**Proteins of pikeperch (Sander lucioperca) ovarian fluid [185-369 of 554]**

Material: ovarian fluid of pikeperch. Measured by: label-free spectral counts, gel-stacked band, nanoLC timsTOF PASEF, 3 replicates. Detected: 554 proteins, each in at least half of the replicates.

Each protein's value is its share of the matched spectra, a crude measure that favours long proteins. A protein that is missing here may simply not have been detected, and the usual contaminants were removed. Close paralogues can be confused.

coagulation factor VIII isoform X2 (XP_031159194.1): 810 ppm; elongation factor 2-like (XP_031174067.1): 810 ppm; hemoglobin subunit alpha-like (XP_031147330.1): 800 ppm, seen in 2 of 3; phospholipase B1, membrane-associated-like (XP_031178273.2): 800 ppm; uncharacterized protein LOC116040571 (XP_031141906.1): 790 ppm; tryptase-2-like (XP_031174088.1): 790 ppm; fructose-bisphosphate aldolase C-B (XP_031175969.1): 780 ppm; 14-3-3 protein beta/alpha-A (XP_031152612.1): 770 ppm; transcobalamin-2 (XP_031164739.1): 760 ppm; coagulation factor X (XP_031175697.1): 760 ppm; B-cadherin-like isoform X1 (XP_031152766.1): 750 ppm; beta-microseminoprotein A1-like (XP_031161013.1): 720 ppm; plasma kallikrein-like isoform X1 (XP_031179014.1): 720 ppm.
coagulation factor XIII A chain-like isoform X1 (XP_035854946.1): 700 ppm; phosphatidylcholine-sterol acyltransferase (XP_031166229.1): 700 ppm; leucine-rich alpha-2-glycoprotein-like (XP_035851637.1): 690 ppm; pyruvate kinase PKM isoform X1 (XP_031137267.1): 690 ppm; coagulation factor XIII A chain (XP_031145715.1): 680 ppm; very low-density lipoprotein receptor isoform X1 (XP_031133360.1): 680 ppm; cathepsin B (XP_031169925.1): 670 ppm; angiotensin-converting enzyme (XP_031147161.2): 670 ppm; zona pellucida sperm-binding protein 3d.2 isoform X3 (XP_031169301.1): 660 ppm; flavin reductase (NADPH) (XP_031160184.1): 650 ppm; keratin, type II cytoskeletal 8 (XP_031142225.1): 650 ppm; sulfhydryl oxidase 1 isoform X1 (XP_031163255.1): 650 ppm; uncharacterized protein LOC118494861 (XP_035856367.1): 640 ppm.
inter-alpha-trypsin inhibitor heavy chain H3-like isoform X1 (XP_031143354.1): 640 ppm; uncharacterized protein LOC116034718 (XP_031133275.1): 640 ppm; hemoglobin subunit alpha-like (XP_031147331.1): 640 ppm; complement C1q-like protein 2 (XP_031168218.2): 640 ppm; 14-3-3 protein zeta-like (XP_031178605.1): 640 ppm; uncharacterized protein LOC116064682 (XP_031175723.2): 640 ppm; beta-2-microglobulin-like (XP_031144066.1): 640 ppm; complement component C8 gamma chain (XP_031138102.1): 630 ppm; cholesteryl ester transfer protein isoform X1 (XP_031153732.1): 630 ppm; serpin A3-6-like (XP_031165516.1): 620 ppm; peroxiredoxin-2 (XP_031140279.1): 620 ppm; pigment epithelium-derived factor isoform X2 (XP_031169791.2): 620 ppm; triosephosphate isomerase B (XP_031155522.1): 590 ppm.
hemicentin-1-like (XP_035849716.1): 590 ppm; vitamin K-dependent protein S (XP_031132423.1): 590 ppm; alpha-2-macroglobulin (XP_035857604.1): 590 ppm; A-agglutinin anchorage subunit-like (XP_035857806.1): 580 ppm; complement C3-like (XP_035856299.1): 570 ppm; calumenin-B (XP_031149417.1): 560 ppm; alpha-actinin-4 isoform X3 (XP_031160020.1): 550 ppm; uncharacterized protein LOC116045192 (XP_031148570.1): 550 ppm; coagulation factor IXb (XP_031136604.1): 540 ppm; putative aminopeptidase W07G4.4 (XP_031161139.1): 540 ppm; pentraxin fusion protein-like (XP_031174689.1): 540 ppm; non-muscle cofilin 1-like (XP_031157901.1): 540 ppm; type-4 ice-structuring protein LS-12-like (XP_031135425.1): 530 ppm.
tubulin beta-1 chain-like (XP_031133679.1): 530 ppm; pentraxin-related protein PTX3 (XP_031146587.1): 520 ppm; catechol O-methyltransferase domain-containing protein 1 (XP_031162598.1): 520 ppm; protein Z, vitamin K-dependent plasma glycoprotein b isoform X1 (XP_031175703.1): 520 ppm; transaldolase (XP_031145920.1): 520 ppm; type-2 ice-structuring protein-like (XP_031159860.1): 510 ppm; hemoglobin subunit beta-1-like (XP_031147328.1): 500 ppm; serpin A3-6-like (XP_031165522.1): 500 ppm; zona pellucida sperm-binding protein 3-like isoform X1 (XP_031168785.1): 500 ppm; N-acetyllactosaminide beta-1,3-N-acetylglucosaminyltransferase 3 (XP_031163319.1): 490 ppm; N-acetylmuramoyl-L-alanine amidase isoform X1 (XP_031145154.1): 490 ppm; heat shock 70 kDa protein 13 (XP_031150743.1): 490 ppm; polymeric immunoglobulin receptor-like isoform X1 (XP_035849843.1): 480 ppm.
endoplasmic reticulum chaperone BiP isoform X1 (XP_031133615.1): 480 ppm; serpin A3-5-like (XP_031165520.1): 480 ppm, seen in 2 of 3; galactose-specific lectin nattectin-like (XP_031150882.1): 470 ppm; protein disulfide-isomerase (XP_031140461.1): 470 ppm; glucose-6-phosphate isomerase a isoform X1 (XP_031170412.1): 470 ppm; rab GDP dissociation inhibitor beta (XP_031162047.1): 460 ppm; inter-alpha-trypsin inhibitor heavy chain H3-like (XP_031143356.1): 460 ppm; protein disulfide-isomerase A3 (XP_031151055.1): 460 ppm; complement C3-like (XP_035862936.1): 460 ppm; haptoglobin (XP_031180191.1): 450 ppm; SE-cephalotoxin-like (XP_031162821.1): 450 ppm; lysozyme C-like (XP_031143110.1): 440 ppm; transitional endoplasmic reticulum ATPase (XP_031164875.1): 440 ppm.
catalase (XP_031172608.1): 440 ppm; malate dehydrogenase, cytoplasmic isoform X1 (XP_031158555.1): 440 ppm; leukocyte cell-derived chemotaxin-2-like (XP_031168087.1): 440 ppm; cystatin C (amyloid angiopathy and cerebral hemorrhage) (XP_031157915.1): 440 ppm; glutathione peroxidase 4a isoform X1 (XP_031174225.1): 440 ppm; low-density lipoprotein receptor-related protein 2-like isoform X1 (XP_031154059.1): 430 ppm; phosphoglycerate kinase 1 (XP_031163935.1): 430 ppm; cathepsin D (XP_031179551.1): 420 ppm; fructose-bisphosphate aldolase A-like (XP_031148430.1): 420 ppm; apolipoprotein D-like (XP_031141163.1): 420 ppm; enolase 1a, (alpha) isoform X1 (XP_031142194.1): 410 ppm; L-lactate dehydrogenase A chain (XP_031139204.1): 400 ppm; intelectin-like (XP_031141575.1): 400 ppm.
endoplasmin (XP_031138780.1): 400 ppm; WD repeat-containing protein 1 (XP_031133510.1): 400 ppm; type-2 ice-structuring protein-like isoform X1 (XP_031161844.1): 400 ppm; transforming growth factor-beta-induced protein ig-h3 (XP_031169610.1): 400 ppm; 6-phosphogluconate dehydrogenase, decarboxylating (XP_031142488.1): 390 ppm; beta-enolase isoform X1 (XP_031169621.1): 390 ppm; low-density lipoprotein receptor-related protein 1-like isoform X1 (XP_031177406.1): 390 ppm, seen in 2 of 3; carboxypeptidase N subunit 2 (XP_031150253.1): 380 ppm; peptidase inhibitor 16-like, partial (XP_035863753.1): 380 ppm; adenosylhomocysteinase (XP_031157229.1): 380 ppm; low choriolytic enzyme-like (XP_031148612.2): 380 ppm; cartilage acidic protein 1a (XP_031145460.1): 380 ppm; probable thiopurine S-methyltransferase isoform X1 (XP_031151753.1): 380 ppm.
UDP-GlcNAc:betaGal beta-1,3-N-acetylglucosaminyltransferase 7 isoform X1 (XP_031163307.1): 370 ppm; ribosyldihydronicotinamide dehydrogenase [quinone]-like (XP_031167469.1): 370 ppm; alpha-2-HS-glycoprotein (XP_031139728.1): 360 ppm; selenoprotein Pa isoform X1 (XP_031161767.1): 360 ppm; ubiquitin-like modifier-activating enzyme 1 (XP_031172326.1): 360 ppm; bifunctional purine biosynthesis protein PURH (XP_031162269.1): 360 ppm; tenascin (XP_031154818.1): 360 ppm, seen in 2 of 3; plastin-3 (XP_031176098.1): 360 ppm; ependymin (XP_031176306.1): 360 ppm; creatine kinase, brain a isoform X3 (XP_031136266.1): 360 ppm; complement C1q subcomponent subunit B-like (XP_031160164.1): 350 ppm; galactose-specific lectin nattectin-like (XP_035864433.1): 350 ppm; L-amino-acid oxidase-like (XP_035850173.1): 350 ppm.
beta-1,3-galactosyltransferase 2-like (XP_031179547.1): 340 ppm; betaine--homocysteine S-methyltransferase 1 (XP_031173678.1): 340 ppm; histone H3-like centromeric protein CSE4 (XP_035852282.1): 340 ppm, seen in 2 of 3; fatty acid binding protein 4a (XP_031152114.1): 340 ppm; complement factor H-like isoform X1 (XP_031150270.1): 340 ppm; 14-3-3 protein beta/alpha-1-like (XP_031172703.1): 340 ppm; sushi, von Willebrand factor type A, EGF and pentraxin domain-containing protein 1-like (XP_035864442.1): 330 ppm; CD166 antigen homolog A isoform X1 (XP_031166961.1): 330 ppm; glutaminyl-peptide cyclotransferase (XP_031144511.1): 330 ppm; protein LEG1 homolog (XP_031178477.1): 330 ppm; microfibril-associated glycoprotein 4-like isoform X1 (XP_031166487.1): 320 ppm; vasorin-like (XP_031145161.1): 320 ppm; complement C3-like (XP_035861680.1): 320 ppm.
prostaglandin D2 synthase a (XP_031133719.1): 320 ppm; F-box only protein 50 (XP_035864911.1): 320 ppm; microfibril-associated glycoprotein 4-like isoform X1 (XP_035853188.1): 320 ppm; phosphoglycerate mutase 1b (XP_031145279.1): 310 ppm; tetranectin (XP_031154666.1): 310 ppm; rho GDP-dissociation inhibitor 1 (XP_031176919.1): 310 ppm; serpin A3-5-like isoform X2 (XP_031165518.1): 310 ppm, seen in 2 of 3; glyceraldehyde-3-phosphate dehydrogenase (XP_031155463.1): 310 ppm, seen in 2 of 3; galactose-specific lectin nattectin-like (XP_031170500.1): 310 ppm; leukocyte elastase inhibitor-like (XP_031163619.1): 310 ppm; vitronectin a isoform X1 (XP_031153174.1): 300 ppm; metalloproteinase inhibitor 2a (XP_031170705.1): 300 ppm; galectin-9-like isoform X1 (XP_031142910.1): 300 ppm.
calreticulin-like (XP_031149750.1): 300 ppm; uncharacterized protein LOC116041845 (XP_031143785.1): 300 ppm; multifunctional procollagen lysine hydroxylase and glycosyltransferase LH3 (XP_031177342.1): 300 ppm, seen in 2 of 3; polyubiquitin-B isoform X1 (XP_031143796.1): 290 ppm; cofilin-1 isoform X1 (XP_031159224.1): 290 ppm; filamin-B isoform X1 (XP_031160803.2): 290 ppm, seen in 2 of 3; coronin-1A (XP_031174683.1): 290 ppm; eosinophil peroxidase (XP_031133905.1): 290 ppm; tubulin alpha-1B chain (XP_031168616.1): 290 ppm; adenylyl cyclase-associated protein 1 (XP_031151711.1): 280 ppm; zonadhesin-like isoform X3 (XP_031137055.1): 280 ppm, seen in 2 of 3; protein Z-dependent protease inhibitor-like (XP_031170919.1): 280 ppm, seen in 2 of 3; angiogenin-2-like (XP_031167192.1): 280 ppm.
proteoglycan 4b isoform X1 (XP_031169734.1): 280 ppm, seen in 2 of 3; eukaryotic translation initiation factor 4A1A (XP_031135359.1): 270 ppm; elongation factor 1-alpha-like (XP_031151516.1): 270 ppm, seen in 2 of 3; uncharacterized protein LOC116064082 isoform X1 (XP_031174995.1): 270 ppm; T-lymphocyte surface antigen Ly-9-like (XP_035847920.1): 270 ppm; glyceraldehyde-3-phosphate dehydrogenase 2 (XP_031134126.1): 270 ppm; A disintegrin and metalloproteinase with thrombospondin motifs 13 isoform X1 (XP_031156541.1): 270 ppm; cysteine-rich venom protein-like (XP_031178426.1): 260 ppm; uncharacterized protein LOC116066419 (XP_031178344.1): 260 ppm; lactose-binding lectin l-2-like (XP_031148284.2): 260 ppm; selenoprotein Pb isoform X1 (XP_031167038.1): 260 ppm; galactose-specific lectin nattectin-like isoform X1 (XP_031150865.1): 260 ppm; semaphorin-7A isoform X2 (XP_031139362.1): 250 ppm.
elongation factor 1-gamma isoform X1 (XP_031158926.1): 240 ppm, seen in 2 of 3; 40S ribosomal protein SA (XP_031150977.2): 240 ppm; growth arrest-specific protein 6 (XP_031132424.1): 240 ppm; chitinase, acidic.1 isoform X1 (XP_031133103.1): 240 ppm; alpha-2-macroglobulin-like isoform X2 (XP_031139592.1): 240 ppm; vinculin isoform X1 (XP_031170936.1): 240 ppm; myosin-9-like isoform X1 (XP_031150978.2): 240 ppm; CD59 glycoprotein (XP_031149662.1): 240 ppm; agrin isoform X4 (XP_031142209.1): 230 ppm, seen in 2 of 3; C-reactive protein-like (XP_031154966.1): 230 ppm; T-complex protein 1 subunit gamma (XP_031132975.1): 230 ppm; T-complex protein 1 subunit alpha (XP_031177784.2): 230 ppm, seen in 2 of 3; collagen alpha-1(I) chain-like (XP_035853174.1): 230 ppm, seen in 2 of 3.
60S acidic ribosomal protein P0 isoform X1 (XP_031133016.1): 230 ppm, seen in 2 of 3; NPC intracellular cholesterol transporter 2 (XP_031134655.1): 230 ppm, seen in 2 of 3; glutathione peroxidase 1b (XP_031143613.1): 230 ppm.